**Irf2bp1 (Interferon regulatory factor 2-binding protein 1), Mus musculus**

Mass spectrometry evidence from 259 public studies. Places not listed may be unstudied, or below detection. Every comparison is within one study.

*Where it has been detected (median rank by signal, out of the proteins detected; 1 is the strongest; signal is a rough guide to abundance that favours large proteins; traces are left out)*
• blood progenitor cells	#1500 of 8300 (1 study)
• E0771 cells	#1500 of 6000 (1 study)
• AML12 cells	#1500 of 5800 (2 studies, 360 to 2600)
• tail tendon	#960 of 2300 (1 study)
• cortical GFP-negative cells	#1400 of 4700 (1 study)
• retinal progenitor cells	#1500 of 4700 (1 study)
• Hepa 1-6 cells	#1700 of 6100 (2 studies, 590 to 2800)
• bone marrow inflammatory monocytes	#1800 of 6700 (1 study)
• embryonic cerebral cortex	#1700 of 6200 (2 studies, 1600 to 1700)
• neuroblastoma tumor	#2000 of 8200 (2 studies, 1300 to 2700)
• embryo head	#1900 of 7400 (1 study)
• somites	#2000 of 7500 (1 study)
• anterior presomitic mesoderm	#2000 of 7500 (1 study)
• posterior presomitic mesoderm	#2000 of 7400 (1 study)
• B16-F10 cells	#2100 of 7400 (1 study)
• activated CD4+ T cells	#1600 of 4600 (2 studies, 1400 to 1900)
• lymph node T cells	#2100 of 7000 (1 study)
• cortical neurons (Mus musculus with West Nile virus)	#1800 of 4800 (1 study)
• Neuro-2a cells	#2100 of 6900 (3 studies, 1600 to 2900)
• neocortex	#1900 of 5100 (1 study)
• pancreatic islets	#2500 of 8400 (3 studies, 2100 to 3300)
• pluripotent stem cells	#2400 of 7000 (1 study)
• naive CD4+ T cells	#1900 of 4200 (2 studies, 1700 to 2100)
• preCFU-E bone marrow progenitors	#2000 of 4400 (1 study)
• LLC cells	#2300 of 5500 (1 study)
• bone marrow	#2700 of 7600 (2 studies, 1800 to 3600)
• glomeruli	#3100 of 9700 (1 study)
• Th2 cells	#2600 of 7200 (2 studies, 1900 to 3400)
• neural stem cells	#2000 of 4000 (3 studies, 1100 to 2400)
• cortex	#2600 of 6700 (1 study)
• preMegE bone marrow progenitors	#2100 of 4200 (1 study)
• MH22a cells	#2500 of 6300 (1 study)
• BMA3.1A7 cells	#2400 of 5500 (1 study)
• primary myoblasts	#2500 of 6000 (1 study)
• spermatogonia	#2500 of 5900 (2 studies, 1600 to 3400)
• pancreatic epithelial cells	#2400 of 5400 (1 study)
• intestinal crypts	#2000 of 3800 (2 studies, 1500 to 2500)
• MutuDC cells	#2600 of 6400 (1 study)
• leukemia stem cells	#2600 of 6100 (2 studies, 2000 to 3100)
• ovary	#2700 of 6900 (2 studies, 2500 to 3000)
• embryo	#2500 of 5700 (1 study)
• muscle stem cells	#2500 of 5800 (2 studies, 1700 to 3300)
• head	#2500 of 5800 (1 study)
• CGR8 cells	#2600 of 6000 (1 study)
• spinal cord neural stem cells	#2500 of 5400 (1 study)
• C2C12 cells	#2900 of 7200 (1 study)
• thymus	#3000 of 7800 (3 studies, 2300 to 5300)
• microglia	#2800 of 6700 (4 studies, 2500 to 3500)
• lung tumor	#2300 of 4400 (1 study)
• kidney medullary cells	#2300 of 4200 (1 study)
• T cells	#3000 of 6800 (2 studies, 1900 to 4100)
• pancreatic cancer cells	#3100 of 7100 (1 study)
• CD4+ T cells	#3100 of 7100 (7 studies, 2600 to 3900)
• cortical neurons	#2700 of 5500 (6 studies, 1900 to 3400)
• cardiac outflow tract	#3000 of 6200 (1 study)
• B16 cells	#2800 of 5600 (1 study)
• immortalized bone marrow-derived macrophages	#2800 of 5600 (2 studies, 2500 to 3100)
• AML cells	#2800 of 5600 (1 study)
• hematopoietic progenitor cells	#3100 of 6600 (1 study)
• Hoxb8 progenitor cells	#2600 of 4800 (1 study)
• bone marrow pro/pre-B cells	#2500 of 4200 (1 study)
• peritoneal exudate cells	#2700 of 4700 (1 study)
• inhibitory forebrain neurons	#2400 of 3800 (1 study)
• mast cells	#3200 of 6600 (1 study)
• spinal cord stem cell cultures	#3400 of 7700 (1 study)
• J774A.1 cells	#3000 of 5900 (1 study)
• Pfa1 cells	#2500 of 4100 (1 study)
• intestinal organoids	#2900 of 5300 (2 studies, 2600 to 3200)
• NIH-3T3 cells	#3100 of 6200 (4 studies, 2000 to 4100)
• induced regulatory T cells	#2400 of 3800 (1 study)
• fibroblasts	#3200 of 6400 (2 studies, 2800 to 3500)
• CD8+ T cells	#3300 of 6800 (9 studies, middle half 2700 to 3500)
• γδT17 cells	#3100 of 6100 (1 study)
• neural retina	#3200 of 6200 (2 studies, 2800 to 3500)
• podocytes	#3500 of 7400 (1 study)
• B cells	#3300 of 6800 (2 studies, 2800 to 3800)
• activated B cells	#3600 of 7800 (2 studies, 3500 to 3600)
• retina	#3100 of 5800 (7 studies, 2300 to 4100)
• colon epithelial cells	#3100 of 5800 (4 studies, 2500 to 3600)
• LM3 cells	#3100 of 5800 (1 study)
• primary neurons	#3900 of 9200 (1 study)
• skin fibroblasts	#3000 of 5400 (1 study)
• RAW264.7 cells	#3200 of 6200 (1 study)
• spleen B cells	#3100 of 5900 (2 studies, 3100 to 3200)
• dentate gyrus	#2800 of 4700 (1 study)
• proximal colon	#3200 of 5900 (1 study)
• large intestine	#3500 of 7300 (1 study)
• cerebellum	#3400 of 6700 (4 studies, 3000 to 3800)
• lineage-negative bone marrow cells	#2600 of 4000 (1 study)
• distal colon	#3200 of 6000 (1 study)
• cerebral cortex	#3600 of 7200 (3 studies, 3500 to 4700)
• lung adenocarcinoma cells	#3200 of 5500 (1 study)
• blastocyst	#3000 of 5100 (2 studies, 2600 to 3500)
• embryonic fibroblasts	#3500 of 6600 (16 studies, middle half 2700 to 3700)
• embryonic stem cells	#3100 of 5100 (20 studies, middle half 2600 to 3300)
• liver endothelial cells	#2700 of 4100 (1 study)
• IMG microglial cells	#3900 of 8100 (1 study)
• testis	#4100 of 8900 (2 studies, 3200 to 4900)
• MIN6 cells	#4000 of 8300 (1 study)
• spleen	#4000 of 8100 (7 studies, 3600 to 5600)
• astrocytes	#3500 of 6200 (1 study)
• cytotoxic T cells	#3600 of 6600 (5 studies, 570 to 4200)
• kidney	#3600 of 6400 (6 studies, 2200 to 6100)
• femur	#3500 of 6200 (1 study)
• bone marrow monocytes	#3000 of 4200 (1 study)
• heart	#3500 of 6000 (2 studies, 2500 to 4600)
• Paneth cells (Mus musculus with Salmonella enterica)	#3100 of 4600 (1 study)
• hepatoma cells	#4300 of 8600 (1 study)
• Ba/F3 cells	#3400 of 5300 (2 studies, 3300 to 3400)
• striatum	#4100 of 7700 (2 studies, 3800 to 4400)
• pelvis	#3600 of 6100 (1 study)
• forebrain	#4100 of 7600 (1 study)
• ileum	#3700 of 6100 (1 study)
• mIMCD-3 cells	#3200 of 4700 (1 study)
• stomach	#4100 of 7700 (3 studies, 3600 to 5300)
• pancreatic cancer organoids	#3400 of 5100 (1 study)
• glomerulus	#3800 of 6300 (3 studies, 2500 to 5000)
• colon	#4500 of 8800 (3 studies, 4000 to 4900)
• BV-2 cells	#4100 of 7100 (2 studies, 2800 to 5300)
• small intestine	#3500 of 5200 (1 study)
• bone marrow-derived macrophages	#3900 of 6300 (4 studies, 3200 to 5000)
• forearm bone	#3900 of 6400 (1 study)
• brain	#4300 of 7600 (9 studies, middle half 3800 to 4500)
• colon epithelium (Mus musculus with Citrobacter rodentium)	#3900 of 6300 (1 study)
• lung	#4400 of 7900 (7 studies, 2800 to 5300)
• ML-1 cells	#4100 of 7000 (1 study)
• hippocampus	#4200 of 7200 (4 studies, 2700 to 5400)
• skeletal muscle	#4300 of 7500 (2 studies, 3600 to 5000)
• pancreas	#4500 of 7900 (1 study)
• intestine	#4400 of 7800 (2 studies, 3400 to 5400)
• hippocampal neurons	#4300 of 7300 (2 studies)
• small cell lung cancer cells	#3900 of 5700 (1 study)
• liver sinusoidal endothelial cells	#4200 of 6500 (1 study)
• brain endothelial cells	#4500 of 7200 (1 study)
• spermatocytes	#4500 of 7000 (1 study)
• hypothalamus	#4800 of 7100 (2 studies)
• kidney glomerulus	#5400 of 8800 (1 study)
• thalamus	#5400 of 8800 (1 study)
• liver	#5800 of 8900 (3 studies, 4200 to 6000)
• subcutaneous adipose tissue	#6000 of 8700 (1 study)
• visceral adipose tissue	#6000 of 8700 (1 study)

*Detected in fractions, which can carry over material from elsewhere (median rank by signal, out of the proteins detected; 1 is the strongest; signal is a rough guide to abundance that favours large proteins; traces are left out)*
• pluripotent stem cells, chromatin	#1000 of 5600 (1 study)
• embryonic stem cells, nucleus	#1500 of 6700 (1 study)
• early differentiated embryonic stem cells, chromatin	#1200 of 4200 (1 study)
• embryonic stem cells, chromatin	#1500 of 5700 (2 studies, 1100 to 2000)

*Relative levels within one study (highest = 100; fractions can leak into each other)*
• microglia 100, BV-2 cells 21, cultured microglia 9
• cerebellum 100, hippocampus 50, cerebral cortex 42
• small intestine 100, large intestine 69, stomach 68, bone marrow 65, down to gonadal adipose tissue 34

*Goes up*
• anti-IgM (40 h) vs naive, in B cells purified from lymph nodes of adult C57BL/6 mice: 1.6× (n=3)
• anti-IgM + anti-CD40 (40 h) vs naive, in B cells purified from lymph nodes of adult C57BL/6 mice: 1.9× (n=3)
• blastocyst vs full-grown oocyte, in blastocysts from C57BL/6J female x PWK/PhJ male mice, cultured in vitro from 8-cell embryos vs full-grown oocytes of C57BL/6J female mice: quantified only in Blastocyst (n=2)
• 72 h vs 0 h, in mouse embryonic stem cell-derived gastruloids: 1.6× (n=3)
• 96 h vs 0 h, in mouse embryonic stem cell-derived gastruloids: 1.7× (n=3)
• 120 h vs 0 h, in mouse embryonic stem cell-derived gastruloids: 1.5× (n=3)
• CCl4 vs olive oil control, in liver of male C57BL/6 mice: 1.4× (n=3)
• Neisseria OMVs (50 µg/mL, 24 h) vs PBS, in mouse macrophages in culture: 1.7× (n=3)
• tirapazamine-resistant subline (kept in 5 µM tirapazamine) vs parental line, in mouse MH22a hepatoma cells: 1.3× (n=3)
• valinomycin with oleic acid vs valinomycin alone, in mouse NIH-3T3 fibroblasts: 8.7× (n=3)
• NHWD870 (4 mg/kg, 3 weeks) vs untreated, in testis of six-week-old male C57 mice: 1.8× (n=3)

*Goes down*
• rapamycin vs no rapamycin, both with anti-IgM + anti-CD40 + IL-4, in primary B cells from mouse lymph nodes, activated in culture: 1.9× (n=3)
• CPT1 inhibitor vs none, both under mTOR inhibitor for 5 days, in single pre-implantation mouse embryos: 2.2× (n=4)
• Compound 27 Elovl1 inhibitor (7 days) vs vehicle, in membrane fraction of bone marrow cells from INR leukemic mice co-cultured with bone marrow endothelial cells: 3.2× (n=3)
• dTAG-V1 (24 h) vs DMSO, in ZFP143-FKBP knock-in E14 mouse embryonic stem cells: 1.9× (n=4)
• day 4 neutrophils vs day 0 progenitors, control cells, in neutrophils differentiated from mouse Hoxb8 cells for 4 days vs mouse Hoxb8 cell-derived progenitors, before differentiation: 3.2× (n=3)
• Pam3CSK4 (100 ng/mL, 6 h) vs untreated, in immortalized bone-marrow-derived macrophages from mice: 3.5× (n=3)
• transfected Kdo2-lipid A (1 ng/mL, 24 h) vs untreated, in immortalized bone-marrow-derived macrophages from mice: 3.1× (n=3)
• Pam3CSK4 priming then transfected lipid IVa vs untreated, in immortalized bone-marrow-derived macrophages from mice: 2.9× (n=3)
• differentiated enterocyte-like state (Wnt inhibition with IWP-2) vs crypt-like state (Wnt stimulation with CHIR99021), in mini-gut organoids grown from mouse Lgr5+ intestinal stem cells in Matrigel: 2.4× (n=3)
• differentiated (Wnt inhibition, IWP-2) vs crypt-like (Wnt stimulation, CHIR99021), in mini-gut organoids grown in Matrigel from mouse Lgr5+ intestinal stem cells: 2.4× (n=3)
• 4-OHT-induced Cdk8 deletion (Cdk8/19 knockout) vs ethanol vehicle, in small intestinal organoids from VillinCreER T2 Cdk8 flox/flox Cdk19 knockout mice: 1.5× (n=3)
• 4 weeks vs 1 week of age, in kidney of C57BL/6J mice: 2.5× (n=10)
• NPLC0393 vs no NPLC0393, both with CCl4, in liver of male C57BL/6 mice: 1.3× (n=3)
• IgE and IL-4 vs untreated, in cultured primary mouse mast cells: 1.6× (n=4)
• valinomycin vs vehicle, in mouse NIH-3T3 fibroblasts: 6.7× (n=3)
• beta-cell Vps41 knockout vs floxed control, in pancreatic islets of female mice: 1.7× (n=3)
• Pkp2 conditional knockout vs control, in right ventricle of mice: 1.3× (n=5)
• zygotene vs leptotene spermatocytes, in sorted male germ cells from mouse testis: 3.3× (n=3)
• early diplotene vs late pachytene spermatocytes, in sorted male germ cells from mouse testis: 2.8× (n=3)

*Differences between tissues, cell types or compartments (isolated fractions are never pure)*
• cerebellum vs frontal cortex, in Mus musculus: 1.8× higher (n=8)
• RFP-positive vs reporter-negative cells, in FACS-sorted cells from mouse embryonic stem cell-derived gastruloids: 1.5× higher (n=3)
• kidney vs liver, ZT7, in Mus musculus nuclear extract: 1.7× higher (n=3)
• lung vs liver, ZT10, in Mus musculus nuclear extract: 2.1× higher (n=3)

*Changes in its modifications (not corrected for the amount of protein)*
• S371 phosphorylation (Q8R3Y8): HBSS starvation (1 h) vs fed DMEM, in ULK1-re-expressing cells, in ULK1/ULK2 double knockout mouse embryonic fibroblasts: 2.1× lower (n=5)
• S384 phosphorylation (Q8R3Y8): Ybx1 shRNA knockdown vs non-targeting shRNA, in mouse Ba/F3 pro-B cells expressing JAK2 V617F: 1.8× higher (n=4)
• S384 phosphorylation (Q8R3Y8): 72 h of epiblast-like cell induction vs untreated, in mouse embryonic stem cells (E14TG2a) differentiated towards epiblast-like cells: 3.2× higher (n=4)
• S421 phosphorylation (Q8R3Y8): BVD-523 vs no inhibitor, Erk1 R84S, day 3, in mouse NIH3T3 cell clones stably expressing human Erk1: 2.1× lower (n=3)
• S436 phosphorylation (Q8R3Y8): ruxolitinib and EPO vs EPO alone, wild-type JAK2, in mouse Ba/F3 pro-B cells expressing JAK2: 1.6× lower (n=4)
• S436 phosphorylation (Q8R3Y8): 9 µM SP600125 (24 h) vs vehicle, in immortalised PER2::LUC mouse embryonic fibroblasts: quantified only in SP600125 (n=4)
• S436 phosphorylation (Q8R3Y8): 4OHT induction of cRAF-ErT2 (2 h) vs non-induced, both with DMSO, in Erk1-knockout, Erk2-null mouse embryonic stem cells expressing analogue-sensitive Erk2 Q103A and inducible cRAF-ErT2: 1.5× higher (n=3)
• S453 phosphorylation (Q8R3Y8): JAK2 V617F vs wild-type JAK2, both untreated, in mouse Ba/F3 pro-B cells expressing JAK2: 2.3× higher (n=4)
• S453 phosphorylation (Q8R3Y8): ruxolitinib and EPO vs EPO alone, wild-type JAK2, in mouse Ba/F3 pro-B cells expressing JAK2: 1.8× higher (n=4)
• S453 phosphorylation (Q8R3Y8): 450 mOsm/l medium vs 350 mOsm/l control, both at 37 °C, in quiescent primary lung fibroblasts from mice, grown to confluence in culture: 1.5× higher (n=2)
• S66 phosphorylation (Q8R3Y8): ruxolitinib and EPO vs EPO alone, wild-type JAK2, in mouse Ba/F3 pro-B cells expressing JAK2: 1.7× higher (n=4)
• S66 phosphorylation (Q8R3Y8): 450 mOsm/l medium vs 350 mOsm/l control, both at 37 °C, in quiescent primary lung fibroblasts from mice, grown to confluence in culture: 1.4× higher (n=2)
• S66 phosphorylation (Q8R3Y8): day 3 vs day 1 after plating, Erk1 R84S, in mouse NIH3T3 cell clones stably expressing human Erk1: 3.9× lower (n=3)
• T377 phosphorylation (Q8R3Y8): dexamethasone vs untreated, both insulin-stimulated, in mouse 3T3-L1 adipocytes differentiated in culture: 2× higher (n=4)